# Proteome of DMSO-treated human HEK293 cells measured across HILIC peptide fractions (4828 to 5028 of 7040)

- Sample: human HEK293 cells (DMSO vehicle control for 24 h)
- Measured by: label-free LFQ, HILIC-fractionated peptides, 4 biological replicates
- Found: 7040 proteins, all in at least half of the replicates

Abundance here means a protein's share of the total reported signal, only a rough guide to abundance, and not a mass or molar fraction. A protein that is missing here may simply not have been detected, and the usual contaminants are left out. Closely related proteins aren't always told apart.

| Rank | Gene name | Accession | Name | Abundance (ppm) | Detected in |
| --- | --- | --- | --- | --- | --- |
| 4828 | L3MBTL2 | Q969R5 | Lethal(3)malignant brain tumor-like protein 2 | 14 | 3/4 |
| 4829 | INTS6 | Q9UL03 | Integrator complex subunit 6 | 14 | 4/4 |
| 4830 | ARMC10 | Q8N2F6 | Armadillo repeat-containing protein 10 | 14 | 4/4 |
| 4831 | TTC27 | Q6P3X3 | Tetratricopeptide repeat protein 27 | 14 | 4/4 |
| 4832 | TRIM32 | Q13049 | E3 ubiquitin-protein ligase TRIM32 | 14 | 3/4 |
| 4833 | PHF12 | Q96QT6 | PHD finger protein 12 | 14 | 4/4 |
| 4834 | NCOR2 | Q9Y618 | Nuclear receptor corepressor 2 | 14 | 4/4 |
| 4835 | PDIA5 | Q14554 | Protein disulfide-isomerase A5 | 14 | 4/4 |
| 4836 | CEP41 | Q9BYV8 | Centrosomal protein of 41 kDa | 14 | 4/4 |
| 4837 | PPCS | Q9HAB8 | Phosphopantothenate--cysteine ligase | 14 | 4/4 |
| 4838 | DOCK4 | Q8N1I0 | Dedicator of cytokinesis protein 4 | 14 | 4/4 |
| 4839 | SPECC1L | Q69YQ0 | Cytospin-A | 14 | 4/4 |
| 4840 | ATR | Q13535 | Serine/threonine-protein kinase ATR | 14 | 4/4 |
| 4841 | TMEM9 | Q9P0T7 | Proton-transporting V-type ATPase complex assembly regulator TMEM9 | 14 | 3/4 |
| 4842 | HOXB6 | P17509 | Homeobox protein Hox-B6 | 14 | 4/4 |
| 4843 | SUOX | P51687 | Sulfite oxidase, mitochondrial | 14 | 4/4 |
| 4844 | NSUN6 | Q8TEA1 | tRNA (cytosine(72)-C(5))-methyltransferase NSUN6 | 14 | 4/4 |
| 4845 | ITGA6 | P23229 | Integrin alpha-6 | 14 | 4/4 |
| 4846 | GSTCD | Q8NEC7 | Glutathione S-transferase C-terminal domain-containing protein | 14 | 3/4 |
| 4847 | DCUN1D4 | Q92564 | DCN1-like protein 4 | 14 | 4/4 |
| 4848 | MTARC1 | Q5VT66 | Mitochondrial amidoxime-reducing component 1 | 14 | 4/4 |
| 4849 | TIMM22 | Q9Y584 | Mitochondrial import inner membrane translocase subunit Tim22 | 14 | 3/4 |
| 4850 | P3H4 | Q92791 | Endoplasmic reticulum protein SC65 | 14 | 3/4 |
| 4851 | JMJD1C | Q15652 | Probable JmjC domain-containing histone demethylation protein 2C | 14 | 4/4 |
| 4852 | TEAD1 | P28347 | Transcriptional enhancer factor TEF-1 | 14 | 3/4 |
| 4853 | GPAM | Q9HCL2 | Glycerol-3-phosphate acyltransferase 1, mitochondrial | 14 | 3/4 |
| 4854 | EEFSEC | P57772 | Selenocysteine-specific elongation factor | 14 | 4/4 |
| 4855 | PRKD2 | Q9BZL6 | Serine/threonine-protein kinase D2 | 14 | 4/4 |
| 4856 | SLF2 | Q8IX21 | SMC5-SMC6 complex localization factor protein 2 | 14 | 3/4 |
| 4857 | CBR4 | Q8N4T8 | 3-oxoacyl-[acyl-carrier-protein] reductase | 14 | 4/4 |
| 4858 | RB1 | P06400 | Retinoblastoma-associated protein | 14 | 4/4 |
| 4859 | WRAP53 | Q9BUR4 | Telomerase Cajal body protein 1 | 14 | 4/4 |
| 4860 | PPM1A | P35813 | Protein phosphatase 1A | 14 | 4/4 |
| 4861 | BAZ2A | Q9UIF9 | Bromodomain adjacent to zinc finger domain protein 2A | 14 | 4/4 |
| 4862 | L3HYPDH | Q96EM0 | Trans-3-hydroxy-L-proline dehydratase | 14 | 4/4 |
| 4863 | KIAA0930 | Q6ICG6 | Uncharacterized protein KIAA0930 | 14 | 4/4 |
| 4864 | TMEM65 | Q6PI78 | Transmembrane protein 65 | 14 | 4/4 |
| 4865 | MCM9 | Q9NXL9 | DNA helicase MCM9 | 14 | 3/4 |
| 4866 | RBM4B | Q9BQ04 | RNA-binding protein 4B | 14 | 4/4 |
| 4867 | GGA3 | Q9NZ52 | ADP-ribosylation factor-binding protein GGA3 | 14 | 4/4 |
| 4868 | NARS2 | Q96I59 | Asparaginyl-tRNA synthetase | 14 | 4/4 |
| 4869 | MAP4K3 | Q8IVH8 | Mitogen-activated protein kinase kinase kinase kinase 3 | 14 | 4/4 |
| 4870 | ZBTB33 | Q86T24 | Transcriptional regulator Kaiso | 14 | 4/4 |
| 4871 | NHSL1 | Q5SYE7 | NHS-like protein 1 | 14 | 4/4 |
| 4872 | MTA3 | Q9BTC8 | Metastasis-associated protein MTA3 | 14 | 4/4 |
| 4873 | JAM3 | Q9BX67 | Junctional adhesion molecule C | 14 | 4/4 |
| 4874 | ATG2B | Q96BY7 | Autophagy-related protein 2 homolog B | 14 | 3/4 |
| 4875 | KDM3A | Q9Y4C1 | Lysine-specific demethylase 3A | 14 | 4/4 |
| 4876 | MT-ND5 | P03915 | NADH-ubiquinone oxidoreductase chain 5 | 14 | 2/4 |
| 4877 | KCMF1 | Q9P0J7 | E3 ubiquitin-protein ligase KCMF1 | 14 | 4/4 |
| 4878 | SERINC1 | Q9NRX5 | Serine incorporator 1 | 14 | 3/4 |
| 4879 | IRAK4 | Q9NWZ3 | Interleukin-1 receptor-associated kinase 4 | 14 | 4/4 |
| 4880 | KLHDC4 | Q8TBB5 | Kelch domain-containing protein 4 | 14 | 4/4 |
| 4881 | ZNG1B | Q8IUF1 | Zinc-regulated GTPase metalloprotein activator 1B | 14 | 4/4 |
| 4882 | MAP3K21 | Q5TCX8 | Mitogen-activated protein kinase kinase kinase 21 | 14 | 4/4 |
| 4883 | KLHDC10 | Q6PID8 | Kelch domain-containing protein 10 | 14 | 2/4 |
| 4884 | PECR | Q9BY49 | Peroxisomal trans-2-enoyl-CoA reductase | 14 | 3/4 |
| 4885 | NAGA | P17050 | Alpha-N-acetylgalactosaminidase | 14 | 4/4 |
| 4886 | USP28 | Q96RU2 | Ubiquitin carboxyl-terminal hydrolase 28 | 14 | 4/4 |
| 4887 | ZCCHC3 | Q9NUD5 | Zinc finger CCHC domain-containing protein 3 | 14 | 4/4 |
| 4888 | KDM4B | O94953 | Lysine-specific demethylase 4B | 14 | 4/4 |
| 4889 | CENPK | Q9BS16 | Centromere protein K | 14 | 2/4 |
| 4890 | EML1 | O00423 | Echinoderm microtubule-associated protein-like 1 | 14 | 4/4 |
| 4891 | POGLUT2 | Q6UW63 | Protein O-glucosyltransferase 2 | 14 | 4/4 |
| 4892 | PPIP5K2 | O43314 | Inositol hexakisphosphate and diphosphoinositol-pentakisphosphate kinase 2 | 14 | 4/4 |
| 4893 | CHMP3 | Q9Y3E7 | Charged multivesicular body protein 3 | 14 | 3/4 |
| 4894 | OGFOD3 | Q6PK18 | 2-oxoglutarate and iron-dependent oxygenase domain-containing protein 3 | 14 | 4/4 |
| 4895 | GTF2H2 | Q13888 | General transcription factor IIH subunit 2 | 14 | 4/4 |
| 4896 | LAMTOR4 | Q0VGL1 | Ragulator complex protein LAMTOR4 | 14 | 3/4 |
| 4897 | SMAD1 | Q15797 | Mothers against decapentaplegic homolog 1 | 14 | 3/4 |
| 4898 | ARPIN | Q7Z6K5 | Arpin | 14 | 4/4 |
| 4899 | GPSM1 | Q86YR5 | G-protein-signaling modulator 1 | 14 | 4/4 |
| 4900 | XPNPEP3 | Q9NQH7 | Xaa-Pro aminopeptidase 3 | 14 | 4/4 |
| 4901 | TDRD3 | Q9H7E2 | Tudor domain-containing protein 3 | 14 | 4/4 |
| 4902 | PPOX | P50336 | Protoporphyrinogen oxidase | 14 | 4/4 |
| 4903 | PI4KB | Q9UBF8 | Phosphatidylinositol 4-kinase beta | 14 | 4/4 |
| 4904 | RNF5 | Q99942 | E3 ubiquitin-protein ligase RNF5 | 14 | 4/4 |
| 4905 | GFER | P55789 | FAD-linked sulfhydryl oxidase ALR | 14 | 4/4 |
| 4906 | ARIH2 | O95376 | E3 ubiquitin-protein ligase ARIH2 | 14 | 4/4 |
| 4907 | MTO1 | Q9Y2Z2 | 5-taurinomethyluridine-[tRNA] synthase subunit MTO1, mitochondrial | 14 | 3/4 |
| 4908 | TMEM161B | Q8NDZ6 | Transmembrane protein 161B | 14 | 2/4 |
| 4909 | NUDT4 | Q9NZJ9 | Diphosphoinositol polyphosphate phosphohydrolase 2 | 14 | 3/4 |
| 4910 | TMEM115 | Q12893 | Transmembrane protein 115 | 14 | 4/4 |
| 4911 | EIF2AK1 | Q9BQI3 | Eukaryotic translation initiation factor 2-alpha kinase 1 | 14 | 3/4 |
| 4912 | SPIN1 | Q9Y657 | Spindlin-1 | 14 | 4/4 |
| 4913 | KIF14 | Q15058 | Kinesin-like protein KIF14 | 14 | 4/4 |
| 4914 | MARK3 | P27448 | MAP/microtubule affinity-regulating kinase 3 | 14 | 4/4 |
| 4915 | DFFB | O76075 | DNA fragmentation factor subunit beta | 14 | 3/4 |
| 4916 | SORT1 | Q99523 | Sortilin | 14 | 4/4 |
| 4917 | SORBS3 | O60504 | Vinexin | 14 | 4/4 |
| 4918 | TRIP10 | Q15642 | Cdc42-interacting protein 4 | 14 | 4/4 |
| 4919 | ARLN | Q8WVX3 | Sarcoplasmic/endoplasmic reticulum calcium ATPase regulator ARLN | 14 | 3/4 |
| 4920 | BRCA2 | P51587 | Breast cancer type 2 susceptibility protein | 14 | 4/4 |
| 4921 | PEAK1 | Q9H792 | Inactive tyrosine-protein kinase PEAK1 | 14 | 4/4 |
| 4922 | MED20 | Q9H944 | Mediator of RNA polymerase II transcription subunit 20 | 14 | 4/4 |
| 4923 | ESS2 | Q96DF8 | Splicing factor ESS-2 homolog | 14 | 4/4 |
| 4924 | DIP2B | Q9P265 | Disco-interacting protein 2 homolog B | 14 | 4/4 |
| 4925 | RUFY3 | Q7L099 | Protein RUFY3 | 14 | 4/4 |
| 4926 | NTHL1 | P78549 | Endonuclease III-like protein 1 | 14 | 4/4 |
| 4927 | MTRES1 | Q9P0P8 | Mitochondrial transcription rescue factor 1 | 14 | 2/4 |
| 4928 | RBM47 | A0AV96 | RNA-binding protein 47 | 14 | 4/4 |
| 4929 | RAB12 | Q6IQ22 | Ras-related protein Rab-12 | 13 | 4/4 |
| 4930 | TNIP1 | Q15025 | TNFAIP3-interacting protein 1 | 13 | 4/4 |
| 4931 | MASTL | Q96GX5 | Serine/threonine-protein kinase greatwall | 13 | 4/4 |
| 4932 | TSC1 | Q92574 | Hamartin | 13 | 4/4 |
| 4933 | AEBP2 | Q6ZN18 | Zinc finger protein AEBP2 | 13 | 4/4 |
| 4934 | MED4 | Q9NPJ6 | Mediator of RNA polymerase II transcription subunit 4 | 13 | 4/4 |
| 4935 | ZNF331 | Q9NQX6 | Zinc finger protein 331 | 13 | 4/4 |
| 4936 | ZNF773 | Q6PK81 | Zinc finger protein 773 | 13 | 3/4 |
| 4937 | ACTR5 | Q9H9F9 | Actin-related protein 5 | 13 | 4/4 |
| 4938 | AGAP3 | Q96P47 | Arf-GAP with GTPase, ANK repeat and PH domain-containing protein 3 | 13 | 4/4 |
| 4939 | TOP3A | Q13472 | DNA topoisomerase 3-alpha | 13 | 4/4 |
| 4940 | PXN | P49023 | Paxillin | 13 | 4/4 |
| 4941 | TMEM70 | Q9BUB7 | Transmembrane protein 70, mitochondrial | 13 | 3/4 |
| 4942 | BIRC2 | Q13490 | Baculoviral IAP repeat-containing protein 2 | 13 | 2/4 |
| 4943 | COX7C | P15954 | Cytochrome c oxidase subunit 7C, mitochondrial | 13 | 2/4 |
| 4944 | SPG7 | Q9UQ90 | Mitochondrial inner membrane m-AAA protease component paraplegin | 13 | 3/4 |
| 4945 | ZWILCH | Q9H900 | Protein zwilch homolog | 13 | 4/4 |
| 4946 | AKT1 | P31749 | RAC-alpha serine/threonine-protein kinase | 13 | 3/4 |
| 4947 | ZCRB1 | Q8TBF4 | Zinc finger CCHC-type and RNA-binding motif-containing protein 1 | 13 | 4/4 |
| 4948 | EI24 | O14681 | Etoposide-induced protein 2.4 homolog | 13 | 2/4 |
| 4949 | NDC80 | O14777 | Kinetochore protein NDC80 homolog | 13 | 4/4 |
| 4950 | CAMKK1 | Q8N5S9 | Calcium/calmodulin-dependent protein kinase kinase 1 | 13 | 4/4 |
| 4951 | NRDE2 | Q9H7Z3 | Nuclear exosome regulator NRDE2 | 13 | 4/4 |
| 4952 | IFT81 | Q8WYA0 | Intraflagellar transport protein 81 homolog | 13 | 4/4 |
| 4953 | ZFAND5 | O76080 | AN1-type zinc finger protein 5 | 13 | 4/4 |
| 4954 | ARK2N | Q96B23 | Protein ARK2N | 13 | 4/4 |
| 4955 | EMC10 | Q5UCC4 | ER membrane protein complex subunit 10 | 13 | 3/4 |
| 4956 | ARHGAP18 | Q8N392 | Rho GTPase-activating protein 18 | 13 | 4/4 |
| 4957 | ATXN3 | P54252 | Ataxin-3 | 13 | 4/4 |
| 4958 | UBE2A | P49459 | Ubiquitin-conjugating enzyme E2 A | 13 | 3/4 |
| 4959 | NID1 | P14543 | Nidogen-1 | 13 | 4/4 |
| 4960 | PTGR2 | Q8N8N7 | Prostaglandin reductase 2 | 13 | 3/4 |
| 4961 | CNOT6L | Q96LI5 | CCR4-NOT transcription complex subunit 6-like | 13 | 2/4 |
| 4962 | KDM5C | P41229 | Lysine-specific demethylase 5C | 13 | 4/4 |
| 4963 | TRAPPC6B | Q86SZ2 | Trafficking protein particle complex subunit 6B | 13 | 3/4 |
| 4964 | CDK13 | Q14004 | Cyclin-dependent kinase 13 | 13 | 4/4 |
| 4965 | SNX19 | Q92543 | Sorting nexin-19 | 13 | 4/4 |
| 4966 | DGKZ | Q13574 | Diacylglycerol kinase zeta | 13 | 4/4 |
| 4967 | EVI5 | O60447 | Ecotropic viral integration site 5 protein homolog | 13 | 3/4 |
| 4968 | WBP4 | O75554 | WW domain-binding protein 4 | 13 | 3/4 |
| 4969 | ATG9A | Q7Z3C6 | Autophagy-related protein 9A | 13 | 4/4 |
| 4970 | MTMR12 | Q9C0I1 | Myotubularin-related protein 12 | 13 | 4/4 |
| 4971 | PMS1 | P54277 | PMS1 protein homolog 1 | 13 | 4/4 |
| 4972 | CNNM3 | Q8NE01 | Metal transporter CNNM3 | 13 | 4/4 |
| 4973 | RICTOR | Q6R327 | Rapamycin-insensitive companion of mTOR | 13 | 4/4 |
| 4974 | MTFP1 | Q9UDX5 | Mitochondrial fission process protein 1 | 13 | 3/4 |
| 4975 | GLRX | P35754 | Glutaredoxin-1 | 13 | 4/4 |
| 4976 | ZBTB8OS | Q8IWT0 | Protein archease | 13 | 3/4 |
| 4977 | OXSM | Q9NWU1 | 3-oxoacyl-[acyl-carrier-protein] synthase, mitochondrial | 13 | 3/4 |
| 4978 | SHROOM2 | Q13796 | Protein Shroom2 | 13 | 4/4 |
| 4979 | ANKRD54 | Q6NXT1 | Ankyrin repeat domain-containing protein 54 | 13 | 4/4 |
| 4980 | NCK2 | O43639 | Cytoplasmic protein NCK2 | 13 | 4/4 |
| 4981 | MLLT1 | Q03111 | Protein ENL | 13 | 4/4 |
| 4982 | POGK | Q9P215 | Pogo transposable element with KRAB domain | 13 | 3/4 |
| 4983 | VPS8 | Q8N3P4 | Vacuolar protein sorting-associated protein 8 homolog | 13 | 4/4 |
| 4984 | PEX6 | Q13608 | Peroxisomal ATPase PEX6 | 13 | 4/4 |
| 4985 | BCAP29 | Q9UHQ4 | B-cell receptor-associated protein 29 | 13 | 4/4 |
| 4986 | CRADD | P78560 | Death domain-containing protein CRADD | 13 | 3/4 |
| 4987 | SOS1 | Q07889 | Son of sevenless homolog 1 | 13 | 4/4 |
| 4988 | EPHX2 | P34913 | Bifunctional epoxide hydrolase 2 | 13 | 3/4 |
| 4989 | FHL2 | Q14192 | Four and a half LIM domains protein 2 | 13 | 4/4 |
| 4990 | WNK2 | Q9Y3S1 | Serine/threonine-protein kinase WNK2 | 13 | 4/4 |
| 4991 | SKA1 | Q96BD8 | SKA complex subunit 1 | 13 | 4/4 |
| 4992 | SNIP1 | Q8TAD8 | Smad nuclear-interacting protein 1 | 13 | 4/4 |
| 4993 | TRAF2 | Q12933 | TNF receptor-associated factor 2 | 13 | 4/4 |
| 4994 | PTP4A1 | Q93096 | Protein tyrosine phosphatase type IVA 1 | 13 | 4/4 |
| 4995 | ARHGEF16 | Q5VV41 | Rho guanine nucleotide exchange factor 16 | 13 | 4/4 |
| 4996 | ZDHHC5 | Q9C0B5 | Palmitoyltransferase ZDHHC5 | 13 | 4/4 |
| 4997 | SLC30A7 | Q8NEW0 | Zinc transporter 7 | 13 | 4/4 |
| 4998 | CC2D1B | Q5T0F9 | Coiled-coil and C2 domain-containing protein 1B | 13 | 3/4 |
| 4999 | COX19 | Q49B96 | Cytochrome c oxidase assembly protein COX19 | 13 | 3/4 |
| 5000 | BRCC3 | P46736 | Lys-63-specific deubiquitinase BRCC36 | 13 | 4/4 |
| 5001 | KIF1A | Q12756 | Kinesin-like protein KIF1A | 13 | 4/4 |
| 5002 | CENPC | Q03188 | Centromere protein C | 13 | 4/4 |
| 5003 | NRCAM | Q92823 | Neuronal cell adhesion molecule | 13 | 4/4 |
| 5004 | MICOS10 | Q5TGZ0 | MICOS complex subunit MIC10 | 13 | 3/4 |
| 5005 | ARL6IP5 | O75915 | PRA1 family protein 3 | 13 | 4/4 |
| 5006 | ZNF581 | Q9P0T4 | Zinc finger protein 581 | 13 | 4/4 |
| 5007 | GLG1 | Q92896 | Golgi apparatus protein 1 | 13 | 4/4 |
| 5008 | PDCL | Q13371 | Phosducin-like protein | 13 | 4/4 |
| 5009 | EPCAM | P16422 | Epithelial cell adhesion molecule | 13 | 4/4 |
| 5010 | ANTXR1 | Q9H6X2 | Anthrax toxin receptor 1 | 13 | 2/4 |
| 5011 | ARC | Q7LC44 | Activity-regulated cytoskeleton-associated protein | 13 | 4/4 |
| 5012 | NCEH1 | Q6PIU2 | Neutral cholesterol ester hydrolase 1 | 13 | 4/4 |
| 5013 | CUL7 | Q14999 | Cullin-7 | 13 | 3/4 |
| 5014 | Q6ZSR9 | Q6ZSR9 | Uncharacterized protein FLJ45252 | 13 | 4/4 |
| 5015 | CPE | P16870 | Carboxypeptidase E | 13 | 4/4 |
| 5016 | PTPN9 | P43378 | Tyrosine-protein phosphatase non-receptor type 9 | 13 | 4/4 |
| 5017 | ZNF768 | Q9H5H4 | Zinc finger protein 768 | 13 | 3/4 |
| 5018 | MED13 | Q9UHV7 | Mediator of RNA polymerase II transcription subunit 13 | 13 | 3/4 |
| 5019 | RAD51C | O43502 | DNA repair protein RAD51 homolog 3 | 13 | 4/4 |
| 5020 | USP33 | Q8TEY7 | Ubiquitin carboxyl-terminal hydrolase 33 | 13 | 4/4 |
| 5021 | SYNGR1 | O43759 | Synaptogyrin-1 | 13 | 4/4 |
| 5022 | CCDC106 | Q9BWC9 | Coiled-coil domain-containing protein 106 | 13 | 3/4 |
| 5023 | RABGGTA | Q92696 | Geranylgeranyl transferase type-2 subunit alpha | 13 | 4/4 |
| 5024 | REEP3 | Q6NUK4 | Receptor expression-enhancing protein 3 | 13 | 4/4 |
| 5025 | CHKA | P35790 | Choline kinase alpha | 13 | 3/4 |
| 5026 | RPS6KB2 | Q9UBS0 | Ribosomal protein S6 kinase beta-2 | 13 | 4/4 |
| 5027 | COPRS | Q9NQ92 | Coordinator of PRMT5 and differentiation stimulator | 13 | 4/4 |
| 5028 | OBI1 | Q5W0B1 | ORC ubiquitin ligase 1 | 13 | 4/4 |